**hutH (Histidine ammonia-lyase) in Pseudomonas aeruginosa**

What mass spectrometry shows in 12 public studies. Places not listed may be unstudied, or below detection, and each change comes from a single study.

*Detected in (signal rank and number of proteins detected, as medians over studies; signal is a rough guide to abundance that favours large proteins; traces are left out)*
pellicle biofilm	rank 110 of 1800 (1 study)
cultured cells	rank 1700 of 3000 (11 studies, middle half 970 to 1900)
cultured cells (Pseudomonas aeruginosa with Pseudomonas phage phiKZ)	rank 2100 of 3300 (1 study)

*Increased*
10 h vs 1 h of growth, in Pseudomonas aeruginosa PA14 liquid cultures: 2.2× (n=4)

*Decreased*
nutrient-replete growth vs 48 h nitrogen starvation, in Pseudomonas aeruginosa UCBPP-PA14 cells in MOPS minimal medium: 1.9× (n=4)